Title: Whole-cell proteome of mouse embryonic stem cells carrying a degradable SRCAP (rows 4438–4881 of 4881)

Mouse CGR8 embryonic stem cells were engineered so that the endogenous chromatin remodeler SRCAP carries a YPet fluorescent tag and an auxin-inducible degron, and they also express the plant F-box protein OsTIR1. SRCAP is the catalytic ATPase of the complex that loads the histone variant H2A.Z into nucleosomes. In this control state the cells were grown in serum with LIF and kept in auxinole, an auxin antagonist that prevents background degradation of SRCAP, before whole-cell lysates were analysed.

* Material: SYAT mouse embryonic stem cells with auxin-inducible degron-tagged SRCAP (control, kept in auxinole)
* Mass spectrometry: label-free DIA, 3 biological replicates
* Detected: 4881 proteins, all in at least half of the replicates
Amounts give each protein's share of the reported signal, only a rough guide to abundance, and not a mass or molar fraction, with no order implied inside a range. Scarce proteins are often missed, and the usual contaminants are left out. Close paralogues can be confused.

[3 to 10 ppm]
Gene	Accession
Abl1	P00520
Acad10	Q8K370
Acad11	Q80XL6
Acsf2	Q8VCW8
Actn3	O88990
Agrn	A2ASQ1
Akap11	E9Q777
Aktip	Q64362
Aldh1b1	Q9CZS1
Angel2	Q8K1C0
Ankrd27	Q3UMR0
Ap3s2	Q8BSZ2
Apaf1	O88879
Arb2a	Q3TNH5
Arfip2	Q8K221
Arhgef11	Q68FM7
Arl15	Q8BGR6
Arl8b	Q9CQW2
Arvcf	P98203
Asap2	Q7SIG6
Atg12	Q9CQY1
Atg2b	Q80XK6
Atg5	Q99J83
Atp5if1	O35143
Atp6v0a1	Q9Z1G4
Atp8b3	Q6UQ17
Bag3	Q9JLV1
Basp1	Q91XV3
Bclaf3	A2AG58
Bet1	O35623
Bin2	D3Z6Q9
Brwd1	Q921C3
Btbd18	A0A0A6YY25
Ca3	P16015
Cacnb3	P54285
Capn1	O35350
Caprin2	Q05A80
Casc3	Q8K3W3
Cbx2	P30658
Ccdc174	Q3U155
Ccdc51	Q3URS9
Ccdc71	Q8VEG0
Ccdc9	Q8VC31
Ccdc91	Q9D8L5
Ccnk	O88874
Ccp110	Q7TSH4
Cdk16	Q04735
Cdk5rap1	Q8BTW8
Cdt1	Q8R4E9
Cebpzos	Q8BTE5
Celf2	Q9Z0H4
Cep41	Q99NF3
Cep97	Q9CZ62
Cetn3	O35648
Chm	Q9QXG2
Cir1	Q9DA19
Ciz1	A2AN61
Clgn	P52194
Clk4	O35493
Cobll1	Q3UMF0
Cog5	Q8C0L8
Col18a1	P39061
Crcp	O35427
Cul7	Q8VE73
Cux1	P53564
Cxxc5	Q91WA4
Cyria	Q8BHZ0
D8Ertd738e	Q8R1F0
Dag1	Q62165
Dalrd3	Q6PJN8
Dazl	Q64368
Dcaf4	A0A1Y7VNZ0
Ddx4	Q61496
Dennd6a	Q8BH65
Dhcr7	O88455
Dhx40	Q6PE54
Diablo	Q9JIQ3
Dnajc15	Q78YY6
Dsn1	Q9CYC5
Ehhadh	Q9DBM2
Eif4g3	Q80XI3
Eme1	Q8BJW7
Epb41l3	Q9WV92
Ercc3	P49135
Erf	P70459
Erlec1	Q8VEH8
Esyt1	Q3U7R1
Eya3	P97480
Fam107b	Q3TGF2
Farp1	F8VPU2
Fastkd5	Q7TMV3
Fem1b	Q9Z2G0
Fn1	P11276
Fnbp1	Q80TY0
Foxk1	P42128
Foxo1	Q9R1E0
Foxo3	Q9WVH4
Fzr1	Q9R1K5
Gabarap	Q9DCD6
Gabpb2	P81069
Galnt2	Q6PB93
Garre1	A0A0U1RNZ3
Gbe1	Q9D6Y9
Gcnt2	Q7TPQ8
Gen1	Q8BMI4
Glt1d1	A4FUP9
Gm14139	A2ANU6
Gm14325	A0A087WRL6
Gm14401	A2ARV7
Gm21293	M0QWR4
Gm6871	L7N1Z0
Golga5	Q9QYE6
Gopc	Q8BH60
Grhl3	Q5FWH3
Grk6	O70293
Gstcd	Q5RL51
Gstm3	P19639
H2ax	P27661
Haus2	Q9CQS9
Hdhd5	Q91WM2
Heatr5a	Q5PRF0
Heatr5b	Q8C547
Hmbox1	Q8BJA3
Hrob	Q32P12
Hunk	O88866
Ifitm2	Q99J93
Ifitm3	Q9CQW9
Ing1	Q9QXV3
Ino80b	Q99PT3
Ino80c	Q8BHA0
Ip6k1	Q6PD10
Irgq	Q8VIM9
Itgb3bp	Q9CQ82
Jade2	Q6ZQF7
Kif13a	Q9EQW7
Kif21b	Q9QXL1
Kit	P05532
Klf4	Q60793
Klhl7	Q8BUL5
L2hgdh	Q91YP0
Lactb	Q9EP89
Ldb1	P70662
Ldlrap1	Q8C142
Lin28b	Q45KJ6
Lrch4	Q921G6
Maea	Q4VC33
Map1a	Q9QYR6
Map2k3	O09110
Map3k7	Q62073
Mapkapk2	P49138
Marf1	Q8BJ34
Mbd2	Q9Z2E1
Mbtd1	Q6P5G3
Mdk	P12025
Mdm4	O35618
Med4	Q9CQA5
Med8	Q9D7W5
Mettl18	Q9CZ09
Mettl25	Q6NXH8
Mff	Q6PCP5
Mideas	E9Q2I4
Mindy1	Q76LS9
Mlh1	Q9JK91
Mllt10	O54826
Mlst8	Q9DCJ1
Morc1	Q9WVL5
Mospd2	Q9CWP6
Mprip	P97434
Mrpl33	Q9CQP0
Mrtfa	Q8K4J6
Msl2	Q69ZF8
Mtcl2	E1U8D0
Mtmr4	Q91XS1
Mtrr	Q8C1A3
Naa38	Q9D2U5
Nav2	V9GXT3
Ncaph2	Q8BSP2
Ndufa6	Q9CQZ5
Ndufaf4	Q9D1H6
Ndufaf6	A2AIL4
Ndufb1	P0DN34
Nfxl1	E9Q8I7
Nfya	P23708
Nktr	P30415
Nprl2	Q9WUE4
Nrk	Q9R0G8
Nscme3l	Q99PB1
Nsd3	Q6P2L6
Nsmaf	O35242
Nynrin	Q5DTZ0
Ocrl	Q6NVF0
Odr4	Q4PJX1
Ofd1	Q80Z25
Osbpl8	B9EJ86
Palm	Q9Z0P4
Pals1	Q9JLB2
Pawr	Q925B0
Pcid2	Q8BFV2
Pde4dip	Q80YT7
Pdzd8	B9EJ80
Pea15	Q62048
Peak1	Q69Z38
Pgam5	Q8BX10
Pgap1	Q3UUQ7
Pigk	Q9CXY9
Pigx	Q99LV7
Pik3c2a	Q61194
Pik3r2	O08908
Pithd1	Q8BWR2
Pkp4	Q68FH0
Plcb4	Q91UZ1
Plekha1	Q8BUL6
Plekha5	E9Q6H8
Pms2	P54279
Polr1f	Q78WZ7
Polr3c	Q9D483
Pou3f1	P21952
Ppcdc	Q8BZB2
Ppfibp1	Q8C8U0
Pphln1	Q8K2H1
Ppp1r14a	Q91VC7
Ppp1r21	Q3TDD9
Ppp2r5a	Q6PD03
Prdm10	Q3UTQ7
Prepl	Q8C167
Prmt9	Q3U3W5
Ptgs2	Q05769
Ptpn13	Q64512
Ptpn21	Q62136
Ptpn3	A2ALK8
Ptprf	A2A8L5
Rad54b	Q6PFE3
Rad54l2	Q99NG0
Ralgps2	Q9ERD6
Rarg	P18911
Rbis	Q0VG62
Rbm47	Q91WT8
Rhbdf1	Q6PIX5
Rhog	P84096
Rictor	Q6QI06
Rmnd5a	Q80YQ8
Rnf168	Q80XJ2
Rnf34	Q99KR6
Rpap1	Q80TE0
Rpap2	Q8VC34
Rrn3	B2RS91
Rsbn1	Q80T69
Rtkn2	Q14B46
Rwdd4	Q9CPR1
Sacm1l	Q9EP69
Sash1	P59808
Sdcbp	O08992
Sel1l	Q9Z2G6
Septin3	Q9Z1S5
Serpinb9b	Q9DAV6
Sestd1	Q80UK0
Setd5	Q5XJV7
Shc1	P98083
Shprh	Q7TPQ3
Shq1	Q7TMX5
Shroom3	Q9QXN0
Sik3	Q6P4S6
Sil1	Q9EPK6
Sipa1l1	Q8C0T5
Skp2	Q9Z0Z3
Slain2	Q8CI08
Slf2	Q6P9P0
Smarcc2	Q6PDG5
Smtn	Q921U8
Smyd2	Q8R5A0
Sp1	O89090
Spag5	Q7TME2
Spg21	Q9CQC8
Srpk2	O54781
Ssr4	Q62186
Stx18	Q8VDS8
Suv39h1	O54864
Syk	P48025
Synj1	Q8CHC4
Taf11	Q99JX1
Taf2	Q8C176
Taf3	Q5HZG4
Tars2	Q3UQ84
Tatdn3	Q3U1C6
Tbc1d1	Q60949
Tbc1d31	Q6NXY1
Tdrp	Q8C5P7
Terf2ip	Q91VL8
Tes	P47226
Tet2	Q4JK59
Tfap4	Q9JIZ5
Tgif2	Q8C0Y1
Tnip1	Q9WUU8
Trim14	Q8BVW3
Trmt13	Q8BYH3
Tro	E9Q098
Tubgcp6	G5E8P0
Twnk	Q8CIW5
Ube2j2	Q6P073
Uimc1	Q5U5Q9
Uqcc1	Q9CWU6
Usp1	Q8BJQ2
Usp22	Q5DU02
Usp45	Q8K387
Vps37c	Q8R105
Vps51	Q3UVL4
Vps52	Q8C754
Wdr45b	Q9CR39
Wdr59	Q8C0M0
Wdr91	Q7TMQ7
Wrn	O09053
Wwox	Q91WL8
Ythdc2	B2RR83
Zbtb11	G5E8B9
Zc3h3	Q8CHP0
Zcchc9	Q8R1J3
Zcrb1	Q9CZ96
Zfp280b	Q505F4
Zfp7	Q3TFZ4
Zgpat	Q8VDM1
Zgrf1	Q0VGT4
Zic3	Q62521
Znf280d	Q68FE8
Znf296	E9Q6W4
Znf532	Q6NXK2
Znf654	Q9DAU9
Znhit2	Q9QY66
Zyg11b	Q3UFS0

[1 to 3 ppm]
Gene name	Accession
Abitram	Q80ZQ9
Adarb1	Q91ZS8
Adgre5	Q9Z0M6
Amotl2	Q8K371
Ankrd46	Q8BTZ5
Anks1a	P59672
Arhgap19	Q8BRH3
Arhgap8	Q9CXP4
Armcx4	E9PWM3
Atg7	Q9D906
Atp11b	Q6DFW5
Bdp1	Q571C7
Bicra	F8VPZ9
Brpf3	B2KF05
Casp2	P29594
Ccdc186	Q8C9S4
Cdk8	Q8R3L8
Chuk	Q60680
Clcn4	Q61418
Clk3	O35492
Cnnm2	Q3TWN3
Cog2	Q921L5
Cpd	O89001
Dgke	Q9R1C6
Eif1b	Q9CXU9
Emc3	Q99KI3
Endog	O08600
Ercc4	Q9QZD4
Fam185a	Q7TPD2
Fam193a	M0QWZ1
Fam83h	Q148V8
Fbrsl1	A0A571BFB2
Foxi3	D3Z120
G2e3	Q5RJY2
Galnt7	Q80VA0
Gls2	Q571F8
Gm56451	A0A338P6I9
Gne	Q91WG8
Guf1	Q8C3X4
Hdac6	Q9Z2V5
Herc2	Q4U2R1
Hexim2	Q3TVI4
Hpca/Ncald	P84075
Ift27	Q9D0P8
Ino80d	Q66JY2
Kcmf1	Q80UY2
Kctd5	Q8VC57
Kif3a	P28741
Kif5a	P33175
Lin9	Q8C735
Mavs	Q8VCF0
Meioc	A2AG06
Mettl14	Q3UIK4
Mrtfb	P59759
Msantd4	Q91YU3
Mysm1	Q69Z66
Nabp1	Q8BGW5
Ncoa2	Q61026
Neil2	Q6R2P8
Nucks1	Q80XU3
Pank4	Q80YV4
Parvb	Q9ES46
Pcif1	P59114
Phf21a	Q6ZPK0
Pik3ca	P42337
Pknox1	O70477
Plcd1	Q8R3B1
Poglut3	G5E897
Ppp4r3b	Q922R5
Prdm1	Q60636
Prdm15	E9Q8T2
Prkd1	Q62101
Rbm15b	Q6PHZ5
S100pbp	Q9D5K4
Serpinb6c	W4VSP4
Simc1	E9Q6E9
Slc25a24	Q8BMD8
Snx8	Q8CFD4
Stau2	Q8CJ67
Syn1	O88935
Trim56	Q80VI1
Trim6	Q8BGE7
Ttc17	E9PVB5
Ttf1	Q62187
Usp21	Q9QZL6
Usp42	B2RQC2
Vars2	Q3U2A8
Vps39	Q8R5L3
Washc4	Q3UMB9
Ypel5	P62700
Zcchc7	B1AX39
Znf385a	Q8VD12
Znf423	Q80TS5
Znf608	Q56A10
Zzef1	Q5SSH7

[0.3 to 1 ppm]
Symbol	Accession
Ankrd26	Q811D2
Armcx1	Q9CX83
Atf7	Q3TZR9
Des	P31001
Etv3	Q8R4Z4
Irak3	Q8K4B2
Knstrn	Q9D9Z1
Mdm2	P23804
Nr5a2	P45448
Nrip1	Q8CBD1
Pimreg	Q8BFY7
Q5XFZ0	Q5XFZ0
Rtel1	Q0VGM9
Scaper	B2RXS3
Tcf7	Q00417
Trp53	I7HIK9
Usp11	Q99K46
Usp54	Q8BL06
Zfp60	P16374
Zfp788	E9PZ68

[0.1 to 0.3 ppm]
Symbol	Accession
Pkp3	Q9QY23